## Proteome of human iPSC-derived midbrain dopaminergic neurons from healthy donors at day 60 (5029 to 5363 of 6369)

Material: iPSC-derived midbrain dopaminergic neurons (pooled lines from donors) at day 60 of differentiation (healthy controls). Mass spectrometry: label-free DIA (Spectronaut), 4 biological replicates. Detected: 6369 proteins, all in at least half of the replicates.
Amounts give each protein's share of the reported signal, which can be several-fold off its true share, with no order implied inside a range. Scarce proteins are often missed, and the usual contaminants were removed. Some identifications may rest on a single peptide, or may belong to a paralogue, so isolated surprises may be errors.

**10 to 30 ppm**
ACBD5 (Acyl-CoA-binding domain-containing protein 5) [Q5T8D3]; ADAM22 (Disintegrin and metalloproteinase domain-containing protein 22) [Q9P0K1]; AKR1C2 (Aldo-keto reductase family 1 member C2) [P52895]; ALG10/ALG10B (Dol-P-Glc:Glc(2)Man(9)GlcNAc(2)-PP-Dol alpha-1,2-glucosyltransferase) [Q5BKT4]; ARHGAP12 (Rho GTPase-activating protein 12) [Q8IWW6]; ARHGAP36 (Rho GTPase-activating protein 36) [Q6ZRI8]; ASCC1 (Activating signal cointegrator 1 complex subunit 1) [Q8N9N2]; ASCC2 (Activating signal cointegrator 1 complex subunit 2) [Q9H1I8]; ATN1 (Atrophin-1) [P54259].
ATP7A (Copper-transporting ATPase 1) [Q04656]; AVEN (Cell death regulator Aven) [Q9NQS1]; B4GALT4 (Beta-1,4-galactosyltransferase 4) [O60513]; BBS2 (BBSome complex member BBS2) [Q9BXC9]; BCL10 (B-cell lymphoma/leukemia 10) [O95999]; BST1 (ADP-ribosyl cyclase/cyclic ADP-ribose hydrolase 2) [Q10588]; C1orf198 (Uncharacterized protein C1orf198) [Q9H425]; CAPN7 (Calpain-7) [Q9Y6W3]; CASP6 (Caspase-6) [P55212].
CC2D1B (Coiled-coil and C2 domain-containing protein 1B) [Q5T0F9]; CCDC134 (Coiled-coil domain-containing protein 134) [Q9H6E4]; CCDC80 (Coiled-coil domain-containing protein 80) [Q76M96]; CCDC91 (Coiled-coil domain-containing protein 91) [Q7Z6B0]; CCNYL1 (Cyclin-Y-like protein 1) [Q8N7R7]; CDK1 (Cyclin-dependent kinase 1) [P06493]; CDK4 (Cyclin-dependent kinase 4) [P11802]; CERS5 (Ceramide synthase 5) [Q8N5B7]; CHN1 (N-chimaerin) [P15882].
CHPF2 (Chondroitin sulfate glucuronyltransferase) [Q9P2E5]; CILP2 (Cartilage intermediate layer protein 2) [Q8IUL8]; CLDN6 (Claudin-6) [P56747]; CLVS1 (Clavesin-1) [Q8IUQ0]; CNST (Consortin) [Q6PJW8]; COL8A1 (Collagen alpha-1(VIII) chain) [P27658]; COQ5 (2-methoxy-6-polyprenyl-1,4-benzoquinol methylase, mitochondrial) [Q5HYK3]; CROT (Peroxisomal carnitine O-octanoyltransferase) [Q9UKG9]; CSDC2 (Cold shock domain-containing protein C2) [Q9Y534].
CUEDC1 (CUE domain-containing protein 1) [Q9NWM3]; CUX1 (Homeobox protein cut-like 1) [P39880]; CYLD (Ubiquitin carboxyl-terminal hydrolase CYLD) [Q9NQC7]; CYP27A1 (Sterol 26-hydroxylase, mitochondrial) [Q02318]; CYP4X1 (Cytochrome P450 4X1) [Q8N118]; DAAM1 (Disheveled-associated activator of morphogenesis 1) [Q9Y4D1]; DHPS (Deoxyhypusine synthase) [P49366]; EFEMP2 (EGF-containing fibulin-like extracellular matrix protein 2) [O95967]; ELOF1 (Transcription elongation factor 1 homolog) [P60002].
EXOSC2 (Exosome complex component RRP4) [Q13868]; EXOSC3 (Exosome complex component RRP40) [Q9NQT5]; F3 (Tissue factor) [P13726]; FOXO1 (Forkhead box protein O1) [Q12778]; FYCO1 (FYVE and coiled-coil domain-containing protein 1) [Q9BQS8]; GATM (Glycine amidinotransferase, mitochondrial) [P50440]; GCC2 (GRIP and coiled-coil domain-containing protein 2) [Q8IWJ2]; GOSR1 (Golgi SNAP receptor complex member 1) [O95249]; GPR158 (Metabotropic glycine receptor) [Q5T848].
ICA1 (Islet cell autoantigen 1) [Q05084]; IFT122 (Intraflagellar transport protein 122 homolog) [Q9HBG6]; IFT140 (Intraflagellar transport protein 140 homolog) [Q96RY7]; IFT22 (Intraflagellar transport protein 22 homolog) [Q9H7X7]; IFT74 (Intraflagellar transport protein 74 homolog) [Q96LB3]; ITCH (E3 ubiquitin-protein ligase Itchy homolog) [Q96J02]; KCNAB2 (Voltage-gated potassium channel subunit beta-2) [Q13303]; KIF13B (Kinesin-like protein KIF13B) [Q9NQT8]; MACO1 (Macoilin) [Q8N5G2].
MAGED4 (Melanoma-associated antigen D4) [Q96JG8]; MCM2 (DNA replication licensing factor MCM2) [P49736]; MED23 (Mediator of RNA polymerase II transcription subunit 23) [Q9ULK4]; MICU1 (Calcium uptake protein 1, mitochondrial) [Q9BPX6]; MINDY1 (Ubiquitin carboxyl-terminal hydrolase MINDY-1) [Q8N5J2]; MINK1 (Misshapen-like kinase 1) [Q8N4C8]; MLST8 (Target of rapamycin complex subunit LST8) [Q9BVC4]; MRPL42 (Large ribosomal subunit protein mL42) [Q9Y6G3]; MTA2 (Metastasis-associated protein MTA2) [O94776].
MTX3 (Metaxin-3) [Q5HYI7]; MYPN (Myopalladin) [Q86TC9]; NCKIPSD (NCK-interacting protein with SH3 domain) [Q9NZQ3]; NME7 (Nucleoside diphosphate kinase homolog 7) [Q9Y5B8]; NOSIP (Nitric oxide synthase-interacting protein) [Q9Y314]; NPEPL1 (Probable aminopeptidase NPEPL1) [Q8NDH3]; NR3C1 (Glucocorticoid receptor) [P04150]; NRBP2 (Nuclear receptor-binding protein 2) [Q9NSY0]; NSG1 (Neuronal vesicle trafficking-associated protein 1) [P42857].
OLFM1 (Noelin) [Q99784]; OSBPL10 (Oxysterol-binding protein-related protein 10) [Q9BXB5]; OSBPL11 (Oxysterol-binding protein-related protein 11) [Q9BXB4]; OTOS (Otospiralin) [Q8NHW6]; OVCA2 (Esterase OVCA2) [Q8WZ82]; P3H2 (Prolyl 3-hydroxylase 2) [Q8IVL5]; PCBD1 (Pterin-4-alpha-carbinolamine dehydratase) [P61457]; PCBD2 (Pterin-4-alpha-carbinolamine dehydratase 2) [Q9H0N5]; PDE4DIP (Myomegalin) [Q5VU43].
PDGFD (Platelet-derived growth factor D) [Q9GZP0]; PGS1 (CDP-diacylglycerol--glycerol-3-phosphate 3-phosphatidyltransferase, mitochondrial) [Q32NB8]; PHACTR4 (Phosphatase and actin regulator 4) [Q8IZ21]; PIK3C3 (Phosphatidylinositol 3-kinase catalytic subunit type 3) [Q8NEB9]; PITPNM2 (Membrane-associated phosphatidylinositol transfer protein 2) [Q9BZ72]; PITPNM3 (Membrane-associated phosphatidylinositol transfer protein 3) [Q9BZ71]; PLCL2 (Inactive phospholipase C-like protein 2) [Q9UPR0]; PLEKHA2 (Pleckstrin homology domain-containing family A member 2) [Q9HB19]; PLPP1 (Phospholipid phosphatase 1) [O14494].
POLR3A (DNA-directed RNA polymerase III subunit RPC1) [O14802]; PSMB8 (Proteasome subunit beta type-8) [P28062]; PUS1 (Pseudouridylate synthase 1 homolog) [Q9Y606]; RAB3IP (Rab-3A-interacting protein) [Q96QF0]; RANBP9 (Ran-binding protein 9) [Q96S59]; RARS2 (Probable arginine--tRNA ligase, mitochondrial) [Q5T160]; RBMXL1 (RNA binding motif protein, X-linked-like-1) [Q96E39]; RFC5 (Replication factor C subunit 5) [P40937]; RFT1 (Man(5)GlcNAc(2)-PP-dolichol translocation protein RFT1) [Q96AA3].
RPP30 (Ribonuclease P protein subunit p30) [P78346]; RSRC2 (Arginine/serine-rich coiled-coil protein 2) [Q7L4I2]; SAP30 (Histone deacetylase complex subunit SAP30) [O75446]; SDHAF2 (Succinate dehydrogenase assembly factor 2, mitochondrial) [Q9NX18]; SELENON (Selenoprotein N) [Q9NZV5]; SIDT2 (SID1 transmembrane family member 2) [Q8NBJ9]; SIN3A (Paired amphipathic helix protein Sin3a) [Q96ST3]; SLC25A14 (Brain mitochondrial carrier protein 1) [O95258]; SLC2A6 (Solute carrier family 2, facilitated glucose transporter member 6) [Q9UGQ3].
SLC35C2 (Solute carrier family 35 member C2) [Q9NQQ7]; SLC38A7 (Sodium-coupled neutral amino acid transporter 7) [Q9NVC3]; SLC39A1 (Zinc transporter ZIP1) [Q9NY26]; SLC43A2 (Large neutral amino acids transporter small subunit 4) [Q8N370]; SLC4A2 (Anion exchange protein 2) [P04920]; SLC6A15 (Sodium-dependent neutral amino acid transporter B(0)AT2) [Q9H2J7]; SOAT1 (Sterol O-acyltransferase 1) [P35610]; SORT1 (Sortilin) [Q99523]; SOS1 (Son of sevenless homolog 1) [Q07889].
STX10 (Syntaxin-10) [O60499]; TAPBP (Tapasin) [O15533]; TARBP2 (RISC-loading complex subunit TARBP2) [Q15633]; TARS3 (Threonine--tRNA ligase 2, cytoplasmic) [A2RTX5]; TBC1D2B (TBC1 domain family member 2B) [Q9UPU7]; TBCK (TBC domain-containing protein kinase-like protein) [Q8TEA7]; TCEAL2 (Transcription elongation factor A protein-like 2) [Q9H3H9]; TCP11L1 (T-complex protein 11-like protein 1) [Q9NUJ3]; THOC6 (THO complex subunit 6) [Q86W42].
THOC7 (THO complex subunit 7) [Q6I9Y2]; TIMM29 (Mitochondrial import inner membrane translocase subunit Tim29) [Q9BSF4]; TIMMDC1 (Complex I assembly factor TIMMDC1, mitochondrial) [Q9NPL8]; TMEM68 (DGAT1/2-independent enzyme synthesizing storage lipids) [Q96MH6]; TMEM87B (Transmembrane protein 87B) [Q96K49]; TOM1L1 (TOM1-like protein 1) [O75674]; TRAF3 (TNF receptor-associated factor 3) [Q13114]; TRIM33 (E3 ubiquitin-protein ligase TRIM33) [Q9UPN9]; TRIP4 (Activating signal cointegrator 1) [Q15650].
TRMT61A (tRNA (adenine(58)-N(1))-methyltransferase catalytic subunit TRMT61A) [Q96FX7]; TRUB1 (Pseudouridylate synthase TRUB1) [Q8WWH5]; TTC21B (Tetratricopeptide repeat protein 21B) [Q7Z4L5]; TTC7B (Tetratricopeptide repeat protein 7B) [Q86TV6]; TUBG1 (Tubulin gamma-1 chain) [P23258]; UBAP2 (Ubiquitin-associated protein 2) [Q5T6F2]; UBP1 (Upstream-binding protein 1) [Q9NZI7]; UBR3 (E3 ubiquitin-protein ligase UBR3) [Q6ZT12]; UBR7 (Putative E3 ubiquitin-protein ligase UBR7) [Q8N806].
UEVLD (Ubiquitin-conjugating enzyme E2 variant 3) [Q8IX04]; VPS50 (Syndetin) [Q96JG6]; WASHC2A (WASH complex subunit 2A) [Q641Q2]; XRN1 (5'-3' exoribonuclease 1) [Q8IZH2]; YTHDF1 (YTH domain-containing family protein 1) [Q9BYJ9]; YY1 (Transcriptional repressor protein YY1) [P25490]; ZC3HC1 (Zinc finger C3HC-type protein 1) [Q86WB0]; ZDHHC17 (Palmitoyltransferase ZDHHC17) [Q8IUH5]; ZMYM3 (Zinc finger MYM-type protein 3) [Q14202].
ZYG11B (Protein zyg-11 homolog B) [Q9C0D3].

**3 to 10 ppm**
ADAMTS3 (A disintegrin and metalloproteinase with thrombospondin motifs 3) [O15072]; AKTIP (AKT-interacting protein) [Q9H8T0]; ALG6 (Dolichyl pyrophosphate Man9GlcNAc2 alpha-1,3-glucosyltransferase) [Q9Y672]; AMFR (E3 ubiquitin-protein ligase AMFR) [Q9UKV5]; ANAPC5 (Anaphase-promoting complex subunit 5) [Q9UJX4]; ANKRD17 (Ankyrin repeat domain-containing protein 17) [O75179]; ANKRD28 (Serine/threonine-protein phosphatase 6 regulatory ankyrin repeat subunit A) [O15084]; AQR (RNA helicase aquarius) [O60306]; ARB2A (Cotranscriptional regulator ARB2A) [Q8WUF8]; ARHGAP21 (Rho GTPase-activating protein 21) [Q5T5U3]; ARHGEF40 (Rho guanine nucleotide exchange factor 40) [Q8TER5]; ARID1A (AT-rich interactive domain-containing protein 1A) [O14497]; ARL6IP6 (ADP-ribosylation factor-like protein 6-interacting protein 6) [Q8N6S5]; ARSK (Arylsulfatase K) [Q6UWY0]; AS3MT (Arsenite methyltransferase) [Q9HBK9]; ASL (Argininosuccinate lyase) [P04424]; BCAS3 (BCAS3 microtubule associated cell migration factor) [Q9H6U6]; BTBD8 (BTB/POZ domain-containing protein 8) [Q5XKL5]; CACFD1 (Calcium channel flower homolog) [Q9UGQ2]; CACNA1E (Voltage-dependent R-type calcium channel subunit alpha-1E) [Q15878].
CAPN6 (Calpain-6) [Q9Y6Q1]; CARMIL2 (Capping protein, Arp2/3 and myosin-I linker protein 2) [Q6F5E8]; CDC42EP1 (Cdc42 effector protein 1) [Q00587]; CEP43 (Centrosomal protein 43) [O95684]; CHD4 (Chromodomain-helicase-DNA-binding protein 4) [Q14839]; CHD8 (Chromodomain-helicase-DNA-binding protein 8) [Q9HCK8]; CKS2 (Cyclin-dependent kinases regulatory subunit 2) [P33552]; CLYBL (Citramalyl-CoA lyase, mitochondrial) [Q8N0X4]; CSNK1G1 (Casein kinase I isoform gamma-1) [Q9HCP0]; CTSO (Cathepsin O) [P43234]; DCBLD2 (Discoidin, CUB and LCCL domain-containing protein 2) [Q96PD2]; DCUN1D3 (DCN1-like protein 3) [Q8IWE4]; DCUN1D5 (DCN1-like protein 5) [Q9BTE7]; DIPK2A (Divergent protein kinase domain 2A) [Q8NDZ4]; DNAJB5 (DnaJ homolog subfamily B member 5) [O75953]; DNAJC1 (DnaJ homolog subfamily C member 1) [Q96KC8]; DTNBP1 (Dysbindin) [Q96EV8]; EBF2 (Transcription factor COE2) [Q9HAK2]; EFEMP1 (EGF-containing fibulin-like extracellular matrix protein 1) [Q12805]; EIF4ENIF1 (Eukaryotic translation initiation factor 4E transporter) [Q9NRA8].
ERBB2 (Receptor tyrosine-protein kinase erbB-2) [P04626]; ERC2 (ERC protein 2) [O15083]; EXOSC1 (Exosome complex component CSL4) [Q9Y3B2]; EXOSC7 (Exosome complex component RRP42) [Q15024]; FAR1 (Fatty acyl-CoA reductase 1) [Q8WVX9]; FBXO3 (F-box only protein 3) [Q9UK99]; FBXO30 (F-box only protein 30) [Q8TB52]; FBXW11 (F-box/WD repeat-containing protein 11) [Q9UKB1]; FER (Tyrosine-protein kinase Fer) [P16591]; FGF2 (Fibroblast growth factor 2) [P09038]; FGFR1 (Fibroblast growth factor receptor 1) [P11362]; FLCN (Folliculin) [Q8NFG4]; GALT (Galactose-1-phosphate uridylyltransferase) [P07902]; GEMIN7 (Gem-associated protein 7) [Q9H840]; GGACT (Gamma-glutamylaminecyclotransferase) [Q9BVM4]; GMPR (GMP reductase 1) [P36959]; GOLGA1 (Golgin subfamily A member 1) [Q92805]; GPR180 (Integral membrane protein GPR180) [Q86V85]; GRPEL2 (GrpE protein homolog 2, mitochondrial) [Q8TAA5]; GTF2E1 (General transcription factor IIE subunit 1) [P29083].
GTF3C1 (General transcription factor 3C polypeptide 1) [Q12789]; HLCS (Biotin--protein ligase) [P50747]; HTD2 (Hydroxyacyl-thioester dehydratase type 2, mitochondrial) [P86397]; IBA57 (Iron-sulfur cluster assembly factor IBA57, mitochondrial) [Q5T440]; ICA1L (Islet cell autoantigen 1-like protein) [Q8NDH6]; ICAM1 (Intercellular adhesion molecule 1) [P05362]; JAK1 (Tyrosine-protein kinase JAK1) [P23458]; KAZN (Kazrin) [Q674X7]; KBTBD6 (Kelch repeat and BTB domain-containing protein 6) [Q86V97]; KIRREL1 (Kin of IRRE-like protein 1) [Q96J84]; KTI12 (Protein KTI12 homolog) [Q96EK9]; LBH (Protein LBH) [Q53QV2]; MED29 (Mediator of RNA polymerase II transcription subunit 29) [Q9NX70]; MLF2 (Myeloid leukemia factor 2) [Q15773]; MPP1 (55 kDa erythrocyte membrane protein) [Q00013]; MRPL33 (Large ribosomal subunit protein bL33m) [O75394]; MRPL34 (Large ribosomal subunit protein bL34m) [Q9BQ48]; MVB12A (Multivesicular body subunit 12A) [Q96EY5]; NAF1 (H/ACA ribonucleoprotein complex non-core subunit NAF1) [Q96HR8]; NCEH1 (Neutral cholesterol ester hydrolase 1) [Q6PIU2].
NCOA5 (Nuclear receptor coactivator 5) [Q9HCD5]; NOL6 (Nucleolar protein 6) [Q9H6R4]; NOP56 (Nucleolar protein 56) [O00567]; NRF1 (Nuclear respiratory factor 1) [Q16656]; NSUN4 (5-cytosine rRNA methyltransferase NSUN4) [Q96CB9]; NTN1 (Netrin-1) [O95631]; NUDT4 (Diphosphoinositol polyphosphate phosphohydrolase 2) [Q9NZJ9]; NYAP2 (Neuronal tyrosine-phosphorylated phosphoinositide-3-kinase adapter 2) [Q9P242]; PACS2 (Phosphofurin acidic cluster sorting protein 2) [Q86VP3]; PAF1 (RNA polymerase II-associated factor 1 homolog) [Q8N7H5]; PCBP4 (Poly(rC)-binding protein 4) [P57723]; PCDHA4 (Protocadherin alpha-4) [Q9UN74]; PCDHGB6 (Protocadherin gamma-B6) [Q9Y5F9]; PCGF2 (Polycomb group RING finger protein 2) [P35227]; PCP4 (Calmodulin regulator protein PCP4) [P48539]; PDPN (Podoplanin) [Q86YL7]; PDS5B (Sister chromatid cohesion protein PDS5 homolog B) [Q9NTI5]; PDZD8 (PDZ domain-containing protein 8) [Q8NEN9]; PEDS1 (Plasmanylethanolamine desaturase 1) [A5PLL7]; PGGT1B (Geranylgeranyl transferase type-1 subunit beta) [P53609].
PHAF1 (Phagosome assembly factor 1) [Q9BSU1]; PHF10 (PHD finger protein 10) [Q8WUB8]; PHYHIP (Phytanoyl-CoA hydroxylase-interacting protein) [Q92561]; PKP2 (Plakophilin-2) [Q99959]; PLGRKT (Plasminogen receptor (KT)) [Q9HBL7]; PLRG1 (Pleiotropic regulator 1) [O43660]; PNPLA4 (Patatin-like phospholipase domain-containing protein 4) [P41247]; POLR2L (DNA-directed RNA polymerases I, II, and III subunit RPABC5) [P62875]; POLRMT (DNA-directed RNA polymerase, mitochondrial) [O00411]; PRCC (Proline-rich protein PRCC) [Q92733]; PRMT3 (Protein arginine N-methyltransferase 3) [O60678]; PRMT6 (Protein arginine N-methyltransferase 6) [Q96LA8]; PRTFDC1 (Phosphoribosyltransferase domain-containing protein 1) [Q9NRG1]; QSOX2 (Sulfhydryl oxidase 2) [Q6ZRP7]; RAB11FIP5 (Rab11 family-interacting protein 5) [Q9BXF6]; RAPGEF4 (Rap guanine nucleotide exchange factor 4) [Q8WZA2]; RBM5 (RNA-binding protein 5) [P52756]; RELL1 (RELT-like protein 1) [Q8IUW5]; RPRM (Protein reprimo) [Q9NS64]; RRM2B (Ribonucleoside-diphosphate reductase subunit M2 B) [Q7LG56].
RSPRY1 (RING finger and SPRY domain-containing protein 1) [Q96DX4]; S100A16 (Protein S100-A16) [Q96FQ6]; SASH1 (SAM and SH3 domain-containing protein 1) [O94885]; SCAF4 (SR-related and CTD-associated factor 4) [O95104]; SCLY (Selenocysteine lyase) [Q96I15]; SEMA3A (Semaphorin-3A) [Q14563]; SESN3 (Sestrin-3) [P58005]; SETMAR (Histone-lysine N-methyltransferase SETMAR) [Q53H47]; SIK1 (Serine/threonine-protein kinase SIK1) [P57059]; SLC12A5 (Solute carrier family 12 member 5) [Q9H2X9]; SLC1A1 (Excitatory amino acid transporter 3) [P43005]; SLC25A36 (Solute carrier family 25 member 36) [Q96CQ1]; SLC66A2 (Solute carrier family 66 member 2) [Q8N2U9]; SLC7A8 (Large neutral amino acids transporter small subunit 2) [Q9UHI5]; SORCS1 (VPS10 domain-containing receptor SorCS1) [Q8WY21]; SPIRE1 (Protein spire homolog 1) [Q08AE8]; SPPL2B (Signal peptide peptidase-like 2B) [Q8TCT7]; STK11IP (Serine/threonine-protein kinase 11-interacting protein) [Q8N1F8]; SULF1 (Extracellular sulfatase Sulf-1) [Q8IWU6]; SUPT4H1 (Transcription elongation factor SPT4) [P63272].
SYT2 (Synaptotagmin-2) [Q8N9I0]; SZRD1 (SUZ RNA-binding domain-containing) [Q7Z422]; TBC1D10A (TBC1 domain family member 10A) [Q9BXI6]; TBC1D20 (TBC1 domain family member 20) [Q96BZ9]; TDP2 (Tyrosyl-DNA phosphodiesterase 2) [O95551]; TGFBR1 (TGF-beta receptor type-1) [P36897]; TIMM10B (Mitochondrial import inner membrane translocase subunit Tim10 B) [Q9Y5J6]; TNFRSF21 (Tumor necrosis factor receptor superfamily member 21) [O75509]; TNFRSF9 (Tumor necrosis factor receptor superfamily member 9) [Q07011]; TOR1B (Torsin-1B) [O14657]; TRAPPC10 (Trafficking protein particle complex subunit 10) [P48553]; TRIP10 (Cdc42-interacting protein 4) [Q15642]; TRIP6 (Thyroid receptor-interacting protein 6) [Q15654]; TRMT5 (tRNA (guanine(37)-N(1))-methyltransferase) [Q32P41]; TRMT6 (tRNA (adenine(58)-N(1))-methyltransferase non-catalytic subunit TRM6) [Q9UJA5]; TSPAN2 (Tetraspanin-2) [O60636]; TXNDC15 (Thioredoxin domain-containing protein 15) [Q96J42]; TXNL4B (Thioredoxin-like protein 4B) [Q9NX01]; UBAC2 (Ubiquitin-associated domain-containing protein 2) [Q8NBM4]; UBE2E2 (Ubiquitin-conjugating enzyme E2 E2) [Q96LR5].
UCK2 (Uridine-cytidine kinase 2) [Q9BZX2]; UCKL1 (Uridine-cytidine kinase-like 1) [Q9NWZ5]; UPF2 (Regulator of nonsense transcripts 2) [Q9HAU5]; USP22 (Ubiquitin carboxyl-terminal hydrolase 22) [Q9UPT9]; USP4 (Ubiquitin carboxyl-terminal hydrolase 4) [Q13107]; VMA12 (Vacuolar ATPase assembly protein VMA12) [Q8N511]; WDR41 (WD repeat-containing protein 41) [Q9HAD4]; WFS1 (Wolframin) [O76024]; WNK2 (Serine/threonine-protein kinase WNK2) [Q9Y3S1]; ZFYVE16 (Zinc finger FYVE domain-containing protein 16) [Q7Z3T8]; ZNF330 (Zinc finger protein 330) [Q9Y3S2]; ZNG1F/ZNG1C/ZNG1E/… (Zinc-regulated GTPase metalloprotein activator 1F) [Q4V339].